**Danio rerio myg1 – Myg1 exonuclease**

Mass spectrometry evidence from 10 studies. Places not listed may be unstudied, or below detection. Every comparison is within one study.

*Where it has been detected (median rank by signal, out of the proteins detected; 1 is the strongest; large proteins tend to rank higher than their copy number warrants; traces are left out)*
PAC2 cells [no. 470 of 6400 (1 study)]
liver [no. 720 of 5200 (1 study)]
sperm [no. 830 of 4700 (1 study)]
embryo [no. 630 of 2700 (2 studies, 280 to 980)]
ventricle [no. 1200 of 5000 (1 study)]
atrium [no. 1300 of 5300 (1 study)]
endothelial cells [no. 920 of 2000 (1 study)]
larval trunk [no. 1700 of 5700 (1 study)]
eye [no. 1200 of 2700 (1 study)]
gastrointestinal tract [no. 1100 of 1700 (1 study)]